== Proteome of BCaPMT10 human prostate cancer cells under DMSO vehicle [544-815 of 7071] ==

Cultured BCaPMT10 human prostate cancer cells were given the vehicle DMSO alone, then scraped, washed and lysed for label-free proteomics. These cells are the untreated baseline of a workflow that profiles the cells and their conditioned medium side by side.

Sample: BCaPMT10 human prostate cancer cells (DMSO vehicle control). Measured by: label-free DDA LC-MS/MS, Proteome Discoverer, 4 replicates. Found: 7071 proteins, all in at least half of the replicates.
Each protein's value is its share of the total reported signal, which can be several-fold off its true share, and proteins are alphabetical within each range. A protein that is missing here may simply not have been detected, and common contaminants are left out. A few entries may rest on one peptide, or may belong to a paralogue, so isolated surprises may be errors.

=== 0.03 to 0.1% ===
ATP synthase peripheral stalk subunit d, mitochondrial (ATP5PD) [O75947]; Bromodomain adjacent to zinc finger domain protein 1A (BAZ1A) [Q9NRL2]; Parafibromin (CDC73) [Q6P1J9]; Cyclin-dependent kinase 1 (CDK1) [P06493]; Cytochrome c1, heme protein, mitochondrial (CYC1) [P08574]; Probable ATP-dependent RNA helicase DDX6 (DDX6) [P26196]; UDP-N-acetylglucosamine--dolichyl-phosphate N-acetylglucosaminephosphotransferase (DPAGT1) [Q9H3H5]; Probable rRNA-processing protein EBP2 (EBNA1BP2) [Q99848]; Eukaryotic translation initiation factor 2 subunit 1 (EIF2S1) [P05198]; Eukaryotic translation initiation factor 3 subunit B (EIF3B) [P55884]; Emerin (EMD) [P50402]; Enhancer of rudimentary homolog (ERH) [P84090]; Protein FAM98B (FAM98B) [Q52LJ0]; Far upstream element-binding protein 3 (FUBP3) [Q96I24]; Glyceraldehyde-3-phosphate dehydrogenase, testis-specific (GAPDHS) [O14556]; Heterogeneous nuclear ribonucleoprotein U-like protein 2 (HNRNPUL2) [Q1KMD3]; Putative heat shock protein HSP 90-beta 2 (HSP90AB2P) [Q58FF8]; Heat shock protein 105 kDa (HSPH1) [Q92598]; Lysophosphatidylcholine acyltransferase 2 (LPCAT2) [Q7L5N7]; Hepatocyte growth factor receptor (MET) [P08581]; Large ribosomal subunit protein bL12m (MRPL12) [P52815]; Myeloid-derived growth factor (MYDGF) [Q969H8]; Nuclear autoantigenic sperm protein (NASP) [P49321]; Neutral cholesterol ester hydrolase 1 (NCEH1) [Q6PIU2]; NADH-ubiquinone oxidoreductase 75 kDa subunit, mitochondrial (NDUFS1) [P28331]; RNA cytosine C(5)-methyltransferase NSUN2 (NSUN2) [Q08J23]; Mitochondrial-processing peptidase subunit alpha (PMPCA) [Q10713]; Peptidyl-prolyl cis-trans isomerase F, mitochondrial (PPIF) [P30405]; Glutamine--tRNA ligase (QARS1) [P47897]; Ras-related protein Rab-14 (RAB14) [P61106].
Ras-related protein Rab-1A (RAB1A) [P62820]; RNA-binding protein 4B (RBM4B) [Q9BQ04]; Receptor expression-enhancing protein 5 (REEP5) [Q00765]; Large ribosomal subunit protein uL13 (RPL13A) [P40429]; Large ribosomal subunit protein eL20 (RPL18A) [Q02543]; Large ribosomal subunit protein eL43 (RPL37A) [P61513]; Small ribosomal subunit protein uS19 (RPS15) [P62841]; Small ribosomal subunit protein uS8 (RPS15A) [P62244]; Small ribosomal subunit protein eS28 (RPS28) [P62857]; WD40 repeat-containing protein SMU1 (SMU1) [Q2TAY7]; Signal recognition particle 14 kDa protein (SRP14) [P37108]; Serine/arginine repetitive matrix protein 2 (SRRM2) [Q9UQ35]; Lupus La protein (SSB) [P05455]; Stomatin-like protein 2, mitochondrial (STOML2) [Q9UJZ1]; Surfeit locus protein 4 (SURF4) [O15260]; Very-long-chain enoyl-CoA reductase (TECR) [Q9NZ01]; Transportin-1 (TNPO1) [Q92973]; Transformer-2 protein homolog beta (TRA2B) [P62995].

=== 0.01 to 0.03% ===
Alanine--tRNA ligase, cytoplasmic (AARS1) [P49588]; Medium-chain specific acyl-CoA dehydrogenase, mitochondrial (ACADM) [P11310]; Apoptotic chromatin condensation inducer in the nucleus (ACIN1) [Q9UKV3]; Alpha-actinin-1 (ACTN1) [P12814]; Actin-related protein 3 (ACTR3) [P61158]; Alkyldihydroxyacetonephosphate synthase, peroxisomal (AGPS) [O00116]; Adenylate kinase 2, mitochondrial (AK2) [P54819]; Adenylate kinase 4, mitochondrial (AK4) [P27144]; Alpha-aminoadipic semialdehyde dehydrogenase (ALDH7A1) [P49419]; 4-trimethylaminobutyraldehyde dehydrogenase (ALDH9A1) [P49189]; Anti-Muellerian hormone type-2 receptor (AMHR2) [Q16671]; Acidic leucine-rich nuclear phosphoprotein 32 family member A (ANP32A) [P39687]; Annexin A5 (ANXA5) [P08758]; DNA repair nuclease/redox regulator APEX1 (APEX1) [P27695]; Serine-protein kinase ATM (ATM) [Q13315]; ATPase inhibitor, mitochondrial (ATP5IF1) [Q9UII2]; ATP synthase peripheral stalk subunit b, mitochondrial (ATP5PB) [P24539]; Beta-2-microglobulin (B2M) [P61769]; Ribosome biogenesis protein BOP1 (BOP1) [Q14137]; Mitotic checkpoint protein BUB3 (BUB3) [O43684]; Peripheral plasma membrane protein CASK (CASK) [O14936]; Catalase (CAT) [P04040]; PAT complex subunit CCDC47 (CCDC47) [Q96A33]; CCN family member 1 (CCN1) [O00622]; CD9 antigen (CD9) [P21926]; Cell division control protein 42 homolog (CDC42) [P60953]; Cysteine and histidine-rich domain-containing protein 1 (CHORDC1) [Q9UHD1]; Calponin-3 (CNN3) [Q15417]; Cytochrome c oxidase assembly factor 7 (COA7) [Q96BR5].
Collagen alpha-1(XII) chain (COL12A1) [Q99715]; Cytochrome c oxidase subunit 5B, mitochondrial (COX5B) [P10606]; Cytochrome c oxidase subunit 6B1 (COX6B1) [P14854]; Catenin beta-1 (CTNNB1) [P35222]; Lanosterol 14-alpha demethylase (CYP51A1) [Q16850]; Aspartate--tRNA ligase, mitochondrial (DARS2) [Q6PI48]; ATP-dependent RNA helicase DDX1 (DDX1) [Q92499]; Probable ATP-dependent RNA helicase DDX10 (DDX10) [Q13206]; ATP-dependent RNA helicase DDX18 (DDX18) [Q9NVP1]; Probable ATP-dependent RNA helicase DDX27 (DDX27) [Q96GQ7]; Probable ATP-dependent RNA helicase DDX46 (DDX46) [Q7L014]; 2,4-dienoyl-CoA reductase [(3E)-enoyl-CoA-producing], mitochondrial (DECR1) [Q16698]; DnaJ homolog subfamily A member 2 (DNAJA2) [O60884]; DnaJ homolog subfamily C member 3 (DNAJC3) [Q13217]; Desmoglein-2 (DSG2) [Q14126]; Delta(3,5)-Delta(2,4)-dienoyl-CoA isomerase, mitochondrial (ECH1) [Q13011]; Enoyl-CoA delta isomerase 1, mitochondrial (ECI1) [P42126]; Eukaryotic translation initiation factor 2 subunit 3 (EIF2S3) [P41091]; Eukaryotic translation initiation factor 3 subunit C (EIF3C) [Q99613]; Eukaryotic translation initiation factor 3 subunit C-like protein (EIF3CL) [B5ME19]; Epithelial cell adhesion molecule (EPCAM) [P16422]; Erlin-2 (ERLIN2) [O94905]; Exostosin-1 (EXT1) [Q16394]; FAS-associated factor 2 (FAF2) [Q96CS3]; Squalene synthase (FDFT1) [P37268]; pre-rRNA 2'-O-ribose RNA methyltransferase FTSJ3 (FTSJ3) [Q8IY81]; Ras GTPase-activating protein-binding protein 1 (G3BP1) [Q13283]; Lysosomal alpha-glucosidase (GAA) [P10253]; Glutaminase kidney isoform, mitochondrial (GLS) [O94925].
Glutaminase liver isoform, mitochondrial (GLS2) [Q9UI32]; Guanine nucleotide-binding protein-like 3 (GNL3) [Q9BVP2]; Golgin subfamily A member 1 (GOLGA1) [Q92805]; Glycerol-3-phosphate dehydrogenase, mitochondrial (GPD2) [P43304]; Glucose-6-phosphate isomerase (GPI) [P06744]; General transcription factor II-I (GTF2I) [P78347]; Histone H1.10 (H1-10) [Q92522]; Histone H1.3 (H1-3) [P16402]; Histone H2B type 3-B (H2BC26) [Q8N257]; Histone H3.1t (H3-4) [Q16695]; Histidine--tRNA ligase, cytoplasmic (HARS1) [P12081]; Host cell factor 1 (HCFC1) [P51610]; Histone deacetylase 1 (HDAC1) [Q13547]; Beta-hexosaminidase subunit beta (HEXB) [P07686]; Non-histone chromosomal protein HMG-14 (HMGN1) [P05114]; Heme oxygenase 2 (HMOX2) [P30519]; Heterogeneous nuclear ribonucleoprotein D-like (HNRNPDL) [O14979]; Heterogeneous nuclear ribonucleoprotein H2 (HNRNPH2) [P55795]; Heterogeneous nuclear ribonucleoprotein U-like protein 1 (HNRNPUL1) [Q9BUJ2]; Heterochromatin protein 1-binding protein 3 (HP1BP3) [Q5SSJ5]; Very-long-chain 3-oxoacyl-CoA reductase (HSD17B12) [Q53GQ0]; Putative heat shock 70 kDa protein 7 (HSPA7) [P48741]; E3 ubiquitin-protein ligase HUWE1 (HUWE1) [Q7Z6Z7]; Isoleucine--tRNA ligase, mitochondrial (IARS2) [Q9NSE4]; Interleukin-18 (IL18) [Q14116]; Integrator complex subunit 6 (INTS6) [Q9UL03]; Importin-5 (IPO5) [O00410]; Integrin alpha-2 (ITGA2) [P17301]; Laminin subunit alpha-3 (LAMA3) [Q16787].
Laminin subunit gamma-1 (LAMC1) [P11047]; Lysosome-associated membrane glycoprotein 1 (LAMP1) [P11279]; Mitochondrial proton/calcium exchanger protein (LETM1) [O95202]; Galectin-3 (LGALS3) [P17931]; Galectin-3-binding protein (LGALS3BP) [Q08380]; Lon protease homolog, mitochondrial (LONP1) [P36776]; Protein LSM12 (LSM12) [Q3MHD2]; Protein mago nashi homolog (MAGOH) [P61326]; Microtubule-associated protein RP/EB family member 1 (MAPRE1) [Q15691]; Methylcrotonoyl-CoA carboxylase subunit alpha, mitochondrial (MCCC1) [Q96RQ3]; DNA replication licensing factor MCM5 (MCM5) [P33992]; LRP chaperone MESD (MESD) [Q14696]; Microsomal glutathione S-transferase 1 (MGST1) [P10620]; Mitotic interactor and substrate of PLK1 (MISP) [Q8IVT2]; Mannosyl-oligosaccharide glucosidase (MOGS) [Q13724]; Protein MROH8 (MROH8) [Q9H579]; Large ribosomal subunit protein mL46 (MRPL46) [Q9H2W6]; Small ribosomal subunit protein mS27 (MRPS27) [Q92552]; Bifunctional methylenetetrahydrofolate dehydrogenase/cyclohydrolase, mitochondrial (MTHFD2) [P13995]; Exosome RNA helicase MTR4 (MTREX) [P42285]; Myosin light polypeptide 6 (MYL6) [P60660]; Unconventional myosin-Ic (MYO1C) [O00159]; BOS complex subunit NCLN (NCLN) [Q969V3]; Nuclear receptor coactivator 5 (NCOA5) [Q9HCD5]; Cytochrome c oxidase subunit NDUFA4 (NDUFA4) [O00483]; NADH dehydrogenase [ubiquinone] iron-sulfur protein 3, mitochondrial (NDUFS3) [O75489]; NAD(P) transhydrogenase, mitochondrial (NNT) [Q13423]; NPC intracellular cholesterol transporter 2 (NPC2) [P61916]; Nucleobindin-1 (NUCB1) [Q02818].
Cleavage and polyadenylation specificity factor subunit 5 (NUDT21) [O43809]; Nuclear pore complex protein Nup153 (NUP153) [P49790]; Nuclear pore complex protein Nup155 (NUP155) [O75694]; OCIA domain-containing protein 2 (OCIAD2) [Q56VL3]; Succinyl-CoA:3-ketoacid coenzyme A transferase 1, mitochondrial (OXCT1) [P55809]; Prolyl 4-hydroxylase subunit alpha-2 (P4HA2) [O15460]; Polyadenylate-binding protein 2 (PABPN1) [Q86U42]; Poly(rC)-binding protein 2 (PCBP2) [Q15366]; Proprotein convertase subtilisin/kexin type 9 (PCSK9) [Q8NBP7]; Pyruvate dehydrogenase E1 component subunit alpha, somatic form, mitochondrial (PDHA1) [P08559]; Pyruvate dehydrogenase phosphatase regulatory subunit, mitochondrial (PDPR) [Q8NCN5]; Phosphoglycerate mutase 1 (PGAM1) [P18669]; D-3-phosphoglycerate dehydrogenase (PHGDH) [O43175]; Plakophilin-2 (PKP2) [Q99959]; Procollagen-lysine,2-oxoglutarate 5-dioxygenase 1 (PLOD1) [Q02809]; Mitochondrial-processing peptidase subunit beta (PMPCB) [O75439]; NADPH--cytochrome P450 reductase (POR) [P16435]; Periplakin (PPL) [O60437]; Serine/threonine-protein phosphatase 2A 65 kDa regulatory subunit A alpha isoform (PPP2R1A) [P30153]; Peroxiredoxin-5, mitochondrial (PRDX5) [P30044]; Pre-mRNA-processing factor 40 homolog A (PRPF40A) [O75400]; Pre-mRNA-processing factor 6 (PRPF6) [O94906]; PC4 and SFRS1-interacting protein (PSIP1) [O75475]; Proteasome subunit alpha type-5 (PSMA5) [P28066]; Proteasome subunit alpha type-6 (PSMA6) [P60900]; 26S proteasome regulatory subunit 7 (PSMC2) [P35998]; 26S proteasome regulatory subunit 6A (PSMC3) [P17980]; 26S proteasome regulatory subunit 10B (PSMC6) [P62333]; 26S proteasome non-ATPase regulatory subunit 11 (PSMD11) [O00231].
26S proteasome non-ATPase regulatory subunit 13 (PSMD13) [Q9UNM6]; Proteasome activator complex subunit 3 (PSME3) [P61289]; Paraspeckle component 1 (PSPC1) [Q8WXF1]; Tyrosine-protein phosphatase non-receptor type 1 (PTPN1) [P18031]; Poly(U)-binding-splicing factor PUF60 (PUF60) [Q9UHX1]; Pyrroline-5-carboxylate reductase 1, mitochondrial (PYCR1) [P32322]; Pyrroline-5-carboxylate reductase 2 (PYCR2) [Q96C36]; Ras-related protein Rab-10 (RAB10) [P61026]; Ras-related protein Rab-12 (RAB12) [Q6IQ22]; UV excision repair protein RAD23 homolog B (RAD23B) [P54727]; DNA repair protein RAD50 (RAD50) [Q92878]; RNA-binding protein 39 (RBM39) [Q14498]; RNA-binding protein 8A (RBM8A) [Q9Y5S9]; Regulator of chromosome condensation (RCC1) [P18754]; ATP-dependent DNA helicase Q1 (RECQL) [P46063]; Replication factor C subunit 4 (RFC4) [P35249]; Ribosomal protein uL16-like (RPL10L) [Q96L21]; Large ribosomal subunit protein eL22 (RPL22) [P35268]; Large ribosomal subunit protein eL34 (RPL34) [P49207]; Large ribosomal subunit protein eL36 (RPL36) [Q9Y3U8]; Large ribosomal subunit protein eL42 (RPL36A) [P83881]; Large ribosomal subunit protein uL6 (RPL9) [P32969]; Small ribosomal subunit protein eS10 (RPS10) [P46783]; Small ribosomal subunit protein uS9 (RPS16) [P62249]; Small ribosomal subunit protein uS10 (RPS20) [P60866]; Small ribosomal subunit protein eS21 (RPS21) [P63220]; Small ribosomal subunit protein eS26 (RPS26) [P62854]; Putative ribosomal protein eS26-like (RPS26P11) [Q5JNZ5]; Small ribosomal subunit protein eS27 (RPS27) [P42677].
Small ribosomal subunit protein uS4 (RPS9) [P46781]; RNA-splicing ligase RtcB homolog (RTCB) [Q9Y3I0]; RuvB-like 2 (RUVBL2) [Q9Y230]; Histone deacetylase complex subunit SAP18 (SAP18) [O00422]; Succinate dehydrogenase [ubiquinone] iron-sulfur subunit, mitochondrial (SDHB) [P21912]; Septin-9 (SEPTIN9) [Q9UHD8]; Serpin B5 (SERPINB5) [P36952]; Tricarboxylate transport protein, mitochondrial (SLC25A1) [P53007]; Mitochondrial glutamate carrier 1 (SLC25A22) [Q9H936]; ADP/ATP translocase 3 (SLC25A6) [P12236]; Solute carrier family 35 member F3 (SLC35F3) [Q8IY50]; SRA stem-loop-interacting RNA-binding protein, mitochondrial (SLIRP) [Q9GZT3]; SWI/SNF complex subunit SMARCC2 (SMARCC2) [Q8TAQ2]; U1 small nuclear ribonucleoprotein A (SNRPA) [P09012]; U2 small nuclear ribonucleoprotein A' (SNRPA1) [P09661]; Putative small nuclear ribonucleoprotein G-like protein 15 (SNRPGP15) [A8MWD9]; NHP2-like protein 1 (SNU13) [P55769]; Protein SON (SON) [P18583]; Signal peptidase complex subunit 3 (SPCS3) [P61009]; Signal recognition particle receptor subunit beta (SRPRB) [Q9Y5M8]; Serrate RNA effector molecule homolog (SRRT) [Q9BXP5]; Succinate--CoA ligase [ADP/GDP-forming] subunit alpha, mitochondrial (SUCLG1) [P53597]; TATA-binding protein-associated factor 2N (TAF15) [Q92804]; TAR DNA-binding protein 43 (TARDBP) [Q13148]; TBC1 domain family member 16 (TBC1D16) [Q8TBP0]; Transducin beta-like protein 3 (TBL3) [Q12788]; Mitochondrial import inner membrane translocase subunit TIM44 (TIMM44) [O43615]; Talin-1 (TLN1) [Q9Y490]; Transmembrane emp24 domain-containing protein 2 (TMED2) [Q15363].
Transmembrane protein 33 (TMEM33) [P57088]; DNA topoisomerase 2-alpha (TOP2A) [P11388]; Torsin-1A-interacting protein 1 (TOR1AIP1) [Q5JTV8]; Cellular tumor antigen p53 (TP53) [P04637]; Tropomyosin alpha-3 chain (TPM3) [P06753]; Tetratricopeptide repeat protein 17 (TTC17) [Q96AE7]; Titin (TTN) [Q8WZ42]; Splicing factor U2AF 35 kDa subunit (U2AF1) [Q01081]; SUMO-conjugating enzyme UBC9 (UBE2I) [P63279]; Ubiquitin-conjugating enzyme E2 N (UBE2N) [P61088]; UDP-glucose 6-dehydrogenase (UGDH) [O60701]; Cytochrome b-c1 complex subunit Rieske, mitochondrial (UQCRFS1) [P47985]; Putative cytochrome b-c1 complex subunit Rieske-like protein 1 (UQCRFS1P1) [P0C7P4]; Cytochrome b-c1 complex subunit 6, mitochondrial (UQCRH) [P07919]; Ubiquitin carboxyl-terminal hydrolase 7 (USP7) [Q93009]; WD repeat-containing protein 43 (WDR43) [Q15061]; Exportin-1 (XPO1) [O14980]; 5'-3' exoribonuclease 2 (XRN2) [Q9H0D6]; 14-3-3 protein beta/alpha (YWHAB) [P31946]; 14-3-3 protein theta (YWHAQ) [P27348]; DBIRD complex subunit ZNF326 (ZNF326) [Q5BKZ1].